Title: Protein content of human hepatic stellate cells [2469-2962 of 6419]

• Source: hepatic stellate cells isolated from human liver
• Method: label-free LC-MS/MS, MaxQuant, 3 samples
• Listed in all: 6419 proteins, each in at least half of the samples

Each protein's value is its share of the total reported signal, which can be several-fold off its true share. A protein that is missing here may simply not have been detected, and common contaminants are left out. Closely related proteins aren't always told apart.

HTT [P42858]: 29 ppm; SRSF5 [Q13243]: 29 ppm; DNAJC11 [Q9NVH1]: 29 ppm; SLC12A9 [Q9BXP2]: 29 ppm; NAT14 [Q8WUY8]: 29 ppm; ARHGEF1 [Q92888]: 29 ppm; GNG11 [P61952]: 29 ppm; OS9 [Q13438]: 29 ppm; SAE1 [Q9UBE0]: 29 ppm; COL8A1 [P27658]: 29 ppm; MSRB3 [Q8IXL7]: 29 ppm; ABCC10 [Q5T3U5]: 29 ppm; ZC3H15 [Q8WU90]: 29 ppm; HMGB2 [P26583]: 29 ppm; DNAJB6 [O75190]: 29 ppm; CEMIP2 [Q9UHN6]: 29 ppm; POP1 [Q99575]: 29 ppm; OCRL [Q01968]: 29 ppm; PTGES2 [Q9H7Z7]: 29 ppm.
CSNK2B [P67870]: 29 ppm; PPP1R7 [Q15435]: 29 ppm; MAT1A [Q00266]: 29 ppm; EIF1 [P41567]: 29 ppm; VPS39 [Q96JC1]: 29 ppm; RABGGTA [Q92696]: 29 ppm; HEATR3 [Q7Z4Q2]: 29 ppm; SF3B5 [Q9BWJ5]: 29 ppm; CDC42EP4 [Q9H3Q1]: 29 ppm; PSENEN [Q9NZ42]: 29 ppm; TCOF1 [Q13428]: 29 ppm; DERL2 [Q9GZP9]: 29 ppm; VAMP5 [O95183]: 29 ppm; SLC2A3 [P11169]: 29 ppm; XXYLT1 [Q8NBI6]: 29 ppm; NDUFB3 [O43676]: 29 ppm; TRAPPC11 [Q7Z392]: 29 ppm; EXOC8 [Q8IYI6]: 29 ppm; PTPN12 [Q05209]: 28 ppm.
DNPH1 [O43598]: 28 ppm; PKN1 [Q16512]: 28 ppm; SOD3 [P08294]: 28 ppm; ITIH2 [P19823]: 28 ppm; NCOA7 [Q8NI08]: 28 ppm; ZNF207 [O43670]: 28 ppm; MROH2A [A6NES4]: 28 ppm; SKIC8 [Q9GZS3]: 28 ppm; MSMO1 [Q15800]: 28 ppm; PRRC2A [P48634]: 28 ppm; RBBP4 [Q09028]: 28 ppm; SRP19 [P09132]: 28 ppm; CORO7 [P57737]: 28 ppm; GLT8D1 [Q68CQ7]: 28 ppm; CNBP [P62633]: 28 ppm; ARPC5L [Q9BPX5]: 28 ppm; SERPINA1 [P01009]: 28 ppm; HERC1 [Q15751]: 28 ppm; PYCR3 [Q53H96]: 28 ppm.
DAP3 [P51398]: 28 ppm; NDUFV2 [P19404]: 28 ppm; TSPAN6 [O43657]: 28 ppm; PEF1 [Q9UBV8]: 28 ppm; HSPBP1 [Q9NZL4]: 28 ppm; GGT5 [P36269]: 28 ppm; SMAD2 [Q15796]: 28 ppm; GABARAPL2 [P60520]: 28 ppm; CAB39 [Q9Y376]: 28 ppm; TCERG1 [O14776]: 28 ppm; PALS2 [Q9NZW5]: 28 ppm; NDUFAF3 [Q9BU61]: 28 ppm; TIMM9 [Q9Y5J7]: 28 ppm; RBM17 [Q96I25]: 28 ppm; RRP1 [P56182]: 28 ppm; RBFOX2 [O43251]: 28 ppm; SLC20A2 [Q08357]: 28 ppm; TMEM175 [Q9BSA9]: 28 ppm; CLDN11 [O75508]: 28 ppm.
VKORC1L1 [Q8N0U8]: 28 ppm; CBFB [Q13951]: 28 ppm; UGT1A4 [P22310]: 28 ppm; DRG2 [P55039]: 28 ppm; SERINC3 [Q13530]: 28 ppm; MRPS30 [Q9NP92]: 28 ppm; DECR2 [Q9NUI1]: 28 ppm; GPAM [Q9HCL2]: 28 ppm; PSMD9 [O00233]: 27 ppm; CSTF1 [Q05048]: 27 ppm; DHRS1 [Q96LJ7]: 27 ppm; TMSB4X [P62328]: 27 ppm; MINPP1 [Q9UNW1]: 27 ppm; EIF2A [Q9BY44]: 27 ppm; XPO5 [Q9HAV4]: 27 ppm; MRPL11 [Q9Y3B7]: 27 ppm; P4HA3 [Q7Z4N8]: 27 ppm; TPST2 [O60704]: 27 ppm; CDK4 [P11802]: 27 ppm.
RBM4 [Q9BWF3]: 27 ppm; OGFR [Q9NZT2]: 27 ppm; ATP6V0A2 [Q9Y487]: 27 ppm; MMAB [Q96EY8]: 27 ppm; IGFBP4 [P22692]: 27 ppm; MACROH2A2 [Q9P0M6]: 27 ppm; SELENOS [Q9BQE4]: 27 ppm; DAGLB [Q8NCG7]: 27 ppm; NDUFB11 [Q9NX14]: 27 ppm; MRPL39 [Q9NYK5]: 27 ppm; TMEM87A [Q8NBN3]: 27 ppm; QDPR [P09417]: 27 ppm; ASCC1 [Q8N9N2]: 27 ppm; SELENOT [P62341]: 27 ppm; VPS41 [P49754]: 27 ppm; CD14 [P08571]: 27 ppm; MBLAC2 [Q68D91]: 27 ppm; ALPL [P05186]: 27 ppm; ALG9 [Q9H6U8]: 27 ppm.
ABHD14B [Q96IU4]: 27 ppm; BST2 [Q10589]: 27 ppm; BICD2 [Q8TD16]: 27 ppm; CLASP1 [Q7Z460]: 27 ppm; ALDH5A1 [P51649]: 27 ppm; FBLN2 [P98095]: 27 ppm; TRAPPC3 [O43617]: 27 ppm; SLC38A10 [Q9HBR0]: 27 ppm; COMMD9 [Q9P000]: 27 ppm; PPP5C [P53041]: 27 ppm; NOL9 [Q5SY16]: 27 ppm; SLC41A3 [Q96GZ6]: 27 ppm; COG5 [Q9UP83]: 27 ppm; TBL1XR1 [Q9BZK7]: 26 ppm; NUP62 [P37198]: 26 ppm; ITPA [Q9BY32]: 26 ppm; PLCG1 [P19174]: 26 ppm; GSTM1 [P09488]: 26 ppm; SNRPG/SNRPGP15 [P62308]: 26 ppm.
FHIP2A [Q5W0V3]: 26 ppm; EMC7 [Q9NPA0]: 26 ppm; GPX4 [P36969]: 26 ppm; RBM12 [Q9NTZ6]: 26 ppm; WNK1 [Q9H4A3]: 26 ppm; STRN [O43815]: 26 ppm; EIF2B5 [Q13144]: 26 ppm; NENF [Q9UMX5]: 26 ppm; SEH1L [Q96EE3]: 26 ppm; PTPN9 [P43378]: 26 ppm; LXN [Q9BS40]: 26 ppm; MRPS22 [P82650]: 26 ppm; SNAPIN [O95295]: 26 ppm; NFKB1 [P19838]: 26 ppm; NUDCD1 [Q96RS6]: 26 ppm; UBLCP1 [Q8WVY7]: 26 ppm; CDH6 [P55285]: 26 ppm; ISG15 [P05161]: 26 ppm; FAHD2A/FAHD2B [Q96GK7]: 26 ppm.
DOCK6 [Q96HP0]: 26 ppm; TOR1A [O14656]: 26 ppm; PODXL [O00592]: 26 ppm; GRB2 [P62993]: 26 ppm; PEAK1 [Q9H792]: 26 ppm; CD46 [P15529]: 26 ppm; UBXN1 [Q04323]: 26 ppm; NTPCR [Q9BSD7]: 26 ppm; IGFBP5 [P24593]: 26 ppm; ISCU [Q9H1K1]: 26 ppm; MRPL14 [Q6P1L8]: 26 ppm; RETREG2 [Q8NC44]: 26 ppm; CTNNBL1 [Q8WYA6]: 26 ppm; NUDT19 [A8MXV4]: 26 ppm; SQLE [Q14534]: 26 ppm; TAPT1 [Q6NXT6]: 26 ppm; PPP1CC [P36873]: 25 ppm; NUMB [P49757]: 25 ppm; IDUA [P35475]: 25 ppm.
ERGIC2 [Q96RQ1]: 25 ppm; HACL1 [Q9UJ83]: 25 ppm; RNF185 [Q96GF1]: 25 ppm; PFDN5 [Q99471]: 25 ppm; UBR1 [Q8IWV7]: 25 ppm; STBD1 [O95210]: 25 ppm; POLDIP3 [Q9BY77]: 25 ppm; DCTN4 [Q9UJW0]: 25 ppm; OSMR [Q99650]: 25 ppm; TCAF1 [Q9Y4C2]: 25 ppm; RPTOR [Q8N122]: 25 ppm; LCLAT1 [Q6UWP7]: 25 ppm; SP100 [P23497]: 25 ppm; NUP85 [Q9BW27]: 25 ppm; TRIM22 [Q8IYM9]: 25 ppm; PLIN2 [Q99541]: 25 ppm; NXN [Q6DKJ4]: 25 ppm; PWP1 [Q13610]: 25 ppm; DTD1 [Q8TEA8]: 25 ppm.
PDCD5 [O14737]: 25 ppm; KIDINS220 [Q9ULH0]: 25 ppm; NOTCH3 [Q9UM47]: 25 ppm; PCCB [P05166]: 25 ppm; LRBA [P50851]: 25 ppm; NAA10 [P41227]: 25 ppm; HDHD3 [Q9BSH5]: 25 ppm; GK/GK3 [P32189]: 25 ppm; USP24 [Q9UPU5]: 25 ppm; EXOC1 [Q9NV70]: 25 ppm; GPR107 [Q5VW38]: 25 ppm; SYMPK [Q92797]: 25 ppm; HNRNPLL [Q8WVV9]: 25 ppm; GREM1 [O60565]: 25 ppm; ARHGEF17 [Q96PE2]: 25 ppm; RPF2 [Q9H7B2]: 25 ppm; BMS1 [Q14692]: 25 ppm; LSM14A [Q8ND56]: 25 ppm; CPA4 [Q9UI42]: 25 ppm.
SLC15A4 [Q8N697]: 25 ppm; TXN2 [Q99757]: 25 ppm; TNIK [Q9UKE5]: 25 ppm; SNX27 [Q96L92]: 25 ppm; EPS8 [Q12929]: 25 ppm; CCDC86 [Q9H6F5]: 25 ppm; SLC20A1 [Q8WUM9]: 24 ppm; DCTD [P32321]: 24 ppm; PIP4P2 [Q8N4L2]: 24 ppm; TLN2 [Q9Y4G6]: 24 ppm; ASAP1 [Q9ULH1]: 24 ppm; RHOT2 [Q8IXI1]: 24 ppm; SLC30A9 [Q6PML9]: 24 ppm; NAV1 [Q8NEY1]: 24 ppm; ARHGAP18 [Q8N392]: 24 ppm; RAB12 [Q6IQ22]: 24 ppm; SMARCA1 [P28370]: 24 ppm; GMPPB [Q9Y5P6]: 24 ppm; FTSJ3 [Q8IY81]: 24 ppm.
PLSCR1 [O15162]: 24 ppm; VPS52 [Q8N1B4]: 24 ppm; MT-CO3 [P00414]: 24 ppm; NDUFS4 [O43181]: 24 ppm; TMEM87B [Q96K49]: 24 ppm; TMEM47 [Q9BQJ4]: 24 ppm; MRTO4 [Q9UKD2]: 24 ppm; NIFK [Q9BYG3]: 24 ppm; NDUFAF2 [Q8N183]: 24 ppm; HEG1 [Q9ULI3]: 24 ppm; COG6 [Q9Y2V7]: 24 ppm; MRPS5 [P82675]: 24 ppm; MICALL2 [Q8IY33]: 24 ppm; AGPAT3 [Q9NRZ7]: 24 ppm; NME3 [Q13232]: 24 ppm; SELENOK [Q9Y6D0]: 24 ppm; SLC30A5 [Q8TAD4]: 24 ppm; PPCS [Q9HAB8]: 24 ppm; PPP6R2 [O75170]: 24 ppm.
RUFY1 [Q96T51]: 24 ppm; TGFBR1 [P36897]: 24 ppm; DIS3 [Q9Y2L1]: 24 ppm; GLOD4 [Q9HC38]: 24 ppm; MRPS23 [Q9Y3D9]: 23 ppm; TUBGCP3 [Q96CW5]: 23 ppm; NDUFB5 [O43674]: 23 ppm; ANKFY1 [Q9P2R3]: 23 ppm; CBX5 [P45973]: 23 ppm; RPP30 [P78346]: 23 ppm; BCL2L13 [Q9BXK5]: 23 ppm; GSK3B [P49841]: 23 ppm; PPP1R9B [Q96SB3]: 23 ppm; DHX36 [Q9H2U1]: 23 ppm; NDUFA3 [O95167]: 23 ppm; NDFIP2 [Q9NV92]: 23 ppm; PITPNA [Q00169]: 23 ppm; PTK2 [Q05397]: 23 ppm; RPL7L1 [Q6DKI1]: 23 ppm.
EPS8L2 [Q9H6S3]: 23 ppm; DAG1 [Q14118]: 23 ppm; PDS5A [Q29RF7]: 23 ppm; FADS3 [Q9Y5Q0]: 23 ppm; FUCA1 [P04066]: 23 ppm; AGPAT1 [Q99943]: 23 ppm; UFM1 [P61960]: 23 ppm; EMC10 [Q5UCC4]: 23 ppm; AMFR [Q9UKV5]: 23 ppm; CEPT1 [Q9Y6K0]: 23 ppm; STX18 [Q9P2W9]: 23 ppm; NDRG3 [Q9UGV2]: 23 ppm; KGD4 [P82909]: 23 ppm; ATG9A [Q7Z3C6]: 23 ppm; MFAP1 [P55081]: 23 ppm; PUM1 [Q14671]: 23 ppm; F3 [P13726]: 23 ppm; RAD23A [P54725]: 23 ppm; ATP11C [Q8NB49]: 23 ppm.
LACC1 [Q8IV20]: 23 ppm; NID2 [Q14112]: 23 ppm; SLC27A1 [Q6PCB7]: 23 ppm; PRELP [P51888]: 23 ppm; INTS3 [Q68E01]: 23 ppm; SYNC [Q9H7C4]: 23 ppm; SLC4A7 [Q9Y6M7]: 23 ppm; ELP1 [O95163]: 23 ppm; PRKCB [P05771]: 23 ppm; PAPPA [Q13219]: 23 ppm; ATP5IF1 [Q9UII2]: 23 ppm; SNX4 [O95219]: 23 ppm; UBTF [P17480]: 23 ppm; ATG7 [O95352]: 23 ppm; SCPEP1 [Q9HB40]: 22 ppm; GM2A [P17900]: 22 ppm; WDR12 [Q9GZL7]: 22 ppm; UBA7 [P41226]: 22 ppm; RHEB [Q15382]: 22 ppm.
MICALL1 [Q8N3F8]: 22 ppm; CRELD2 [Q6UXH1]: 22 ppm; DNMBP [Q6XZF7]: 22 ppm; HDHD5 [Q9BXW7]: 22 ppm; CDC73 [Q6P1J9]: 22 ppm; HLA-B [P01889]: 22 ppm; F2R [P25116]: 22 ppm; OSGEP [Q9NPF4]: 22 ppm; LGALS8 [O00214]: 22 ppm; HGFAC [Q04756]: 22 ppm; POGLUT1 [Q8NBL1]: 22 ppm; KIF1C [O43896]: 22 ppm; MRPS25 [P82663]: 22 ppm; METAP2 [P50579]: 22 ppm; FEN1 [P39748]: 22 ppm; RHOT1 [Q8IXI2]: 22 ppm; HAGH [Q16775]: 22 ppm; TUBG1/TUBG2 [P23258]: 22 ppm; SNW1 [Q13573]: 22 ppm.
ITCH [Q96J02]: 22 ppm; COG4 [Q9H9E3]: 22 ppm; NDUFC2/NDUFC2-KCTD14 [O95298]: 22 ppm; POLR2E [P19388]: 22 ppm; CUL7 [Q14999]: 22 ppm; CHORDC1 [Q9UHD1]: 22 ppm; ASMTL [O95671]: 22 ppm; DDX50 [Q9BQ39]: 22 ppm; PTPN14 [Q15678]: 22 ppm; GLO1 [Q04760]: 22 ppm; ACTR10 [Q9NZ32]: 22 ppm; WBP2 [Q969T9]: 22 ppm; ATRN [O75882]: 22 ppm; ANKLE2 [Q86XL3]: 22 ppm; RAB8A [P61006]: 22 ppm; INPP5K [Q9BT40]: 22 ppm; FAS [P25445]: 22 ppm; PLEKHO2 [Q8TD55]: 22 ppm; HECTD3 [Q5T447]: 22 ppm.
SYAP1 [Q96A49]: 22 ppm; TRAPPC5 [Q8IUR0]: 22 ppm; FYTTD1 [Q96QD9]: 22 ppm; ACTR1B [P42025]: 22 ppm; PCDHGC3 [Q9UN70]: 22 ppm; TBC1D17 [Q9HA65]: 22 ppm; HBS1L [Q9Y450]: 22 ppm; LSM2 [Q9Y333]: 21 ppm; SMARCE1 [Q969G3]: 21 ppm; IKBKG [Q9Y6K9]: 21 ppm; NUFIP2 [Q7Z417]: 21 ppm; EIF4E2 [O60573]: 21 ppm; GRAMD2B [Q96HH9]: 21 ppm; THUMPD1 [Q9NXG2]: 21 ppm; WDR81 [Q562E7]: 21 ppm; CSTF2 [P33240]: 21 ppm; MAPK14 [Q16539]: 21 ppm; PFDN4 [Q9NQP4]: 21 ppm; PITPNB [P48739]: 21 ppm.
TMF1 [P82094]: 21 ppm; CAPN5 [O15484]: 21 ppm; NOMO2 [Q5JPE7]: 21 ppm; SLC2A6 [Q9UGQ3]: 21 ppm; SRP9 [P49458]: 21 ppm; CALCOCO2 [Q13137]: 21 ppm; HSPA12A [O43301]: 21 ppm; SMS [P52788]: 21 ppm; ARHGAP45 [Q92619]: 21 ppm; NUDT9 [Q9BW91]: 21 ppm; WBP11 [Q9Y2W2]: 21 ppm; SGTA [O43765]: 21 ppm; NPEPL1 [Q8NDH3]: 21 ppm; RBX1 [P62877]: 21 ppm; MROH1 [Q8NDA8]: 21 ppm; TCEA1 [P23193]: 21 ppm; SCO2 [O43819]: 21 ppm; POGLUT2 [Q6UW63]: 21 ppm; UTP20 [O75691]: 21 ppm.
UTP4 [Q969X6]: 21 ppm; MRPL3 [P09001]: 21 ppm; PRKG1 [Q13976]: 21 ppm; AARS2 [Q5JTZ9]: 21 ppm; CUX1 [P39880]: 21 ppm; GALNT7 [Q86SF2]: 21 ppm; MYCBP2 [O75592]: 21 ppm; ALG8 [Q9BVK2]: 21 ppm; CARHSP1 [Q9Y2V2]: 21 ppm; WDR11 [Q9BZH6]: 21 ppm; GNAI1 [P63096]: 21 ppm; CCPG1 [Q9ULG6]: 21 ppm; PDS5B [Q9NTI5]: 21 ppm; BDH2 [Q9BUT1]: 21 ppm; FAT1 [Q14517]: 21 ppm; SNAP29 [O95721]: 21 ppm; TIMP3 [P35625]: 21 ppm; SCFD2 [Q8WU76]: 21 ppm; MRPS18B [Q9Y676]: 21 ppm.
ARMCX2 [Q7L311]: 21 ppm; COX7B [P24311]: 21 ppm; MRPS26 [Q9BYN8]: 21 ppm; CC2D1A [Q6P1N0]: 21 ppm; BRI3BP [Q8WY22]: 21 ppm; EIF2B2 [P49770]: 21 ppm; XRN1 [Q8IZH2]: 21 ppm; THOC1 [Q96FV9]: 21 ppm; CCDC124 [Q96CT7]: 21 ppm; TSC2 [P49815]: 21 ppm; CYBA [P13498]: 21 ppm; WDR3 [Q9UNX4]: 21 ppm; BPNT1 [O95861]: 21 ppm; ATXN10 [Q9UBB4]: 21 ppm; SNX12 [Q9UMY4]: 21 ppm; SF3B6 [Q9Y3B4]: 21 ppm; NFU1 [Q9UMS0]: 21 ppm; MDN1 [Q9NU22]: 20 ppm; LRP12 [Q9Y561]: 20 ppm.
GNG10 [P50151]: 20 ppm; SCARB1 [Q8WTV0]: 20 ppm; TSPAN4 [O14817]: 20 ppm; RTCA [O00442]: 20 ppm; C8orf82 [Q6P1X6]: 20 ppm; MAPRE3 [Q9UPY8]: 20 ppm; DPY19L1 [Q2PZI1]: 20 ppm; RAB2B [Q8WUD1]: 20 ppm; PTGS2 [P35354]: 20 ppm; GOSR1 [O95249]: 20 ppm; AEBP1 [Q8IUX7]: 20 ppm; RIPOR1 [Q6ZS17]: 20 ppm; UBE2Z [Q9H832]: 20 ppm; RAB5IF/TGIF2 [Q9BUV8]: 20 ppm; INTS1 [Q8N201]: 20 ppm; DENR [O43583]: 20 ppm; AKT1 [P31749]: 20 ppm; JAM3 [Q9BX67]: 20 ppm; SUPV3L1 [Q8IYB8]: 20 ppm.
MRPS35 [P82673]: 20 ppm; TRIP4 [Q15650]: 20 ppm; HPX [P02790]: 20 ppm; AGFG1 [P52594]: 20 ppm; DIP2B [Q9P265]: 20 ppm; DEGS1 [O15121]: 20 ppm; MRPL13 [Q9BYD1]: 20 ppm; GAK [O14976]: 20 ppm; BCKDHB [P21953]: 20 ppm; EPN1 [Q9Y6I3]: 20 ppm; PPP1R13L [Q8WUF5]: 20 ppm; DNAJA3 [Q96EY1]: 20 ppm; TXNDC17 [Q9BRA2]: 20 ppm; THOP1 [P52888]: 20 ppm; COMMD5 [Q9GZQ3]: 20 ppm; PARN [O95453]: 20 ppm; EIF2AK4 [Q9P2K8]: 20 ppm; IDI1 [Q13907]: 20 ppm; NAA50 [Q9GZZ1]: 20 ppm.
MMP9 [P14780]: 20 ppm; SEC23B [Q15437]: 20 ppm; FGG [P02679]: 20 ppm; CPSF3 [Q9UKF6]: 20 ppm; PIK3R4 [Q99570]: 20 ppm; THOC2 [Q8NI27]: 20 ppm; NIT1 [Q86X76]: 20 ppm; FAM234A [Q9H0X4]: 20 ppm; RAB3B [P20337]: 20 ppm; NEDD8/MDP1 [Q15843]: 20 ppm; PDE5A [O76074]: 20 ppm; NDUFA11 [Q86Y39]: 20 ppm; TMEM192 [Q8IY95]: 20 ppm; PBDC1 [Q9BVG4]: 20 ppm; TMEM97 [Q5BJF2]: 20 ppm; WDR44 [Q5JSH3]: 20 ppm; BAZ1B [Q9UIG0]: 20 ppm; EI24 [O14681]: 20 ppm; TUBB2A [Q13885]: 20 ppm.
ACADS [P16219]: 20 ppm; PDPR [Q8NCN5]: 19 ppm; RAD21 [O60216]: 19 ppm; MMP2 [P08253]: 19 ppm; C11orf68 [Q9H3H3]: 19 ppm; GUSB [P08236]: 19 ppm; CHERP [Q8IWX8]: 19 ppm; BID [P55957]: 19 ppm; SMARCD2 [Q92925]: 19 ppm; ARHGDIB [P52566]: 19 ppm; PLGRKT [Q9HBL7]: 19 ppm; MIPEP [Q99797]: 19 ppm; CYP2S1 [Q96SQ9]: 19 ppm; ANP32B [Q92688]: 19 ppm; ARMC1 [Q9NVT9]: 19 ppm; APPL2 [Q8NEU8]: 19 ppm; MALL [Q13021]: 19 ppm; TMEM179B [Q7Z7N9]: 19 ppm; BNIP3L [O60238]: 19 ppm.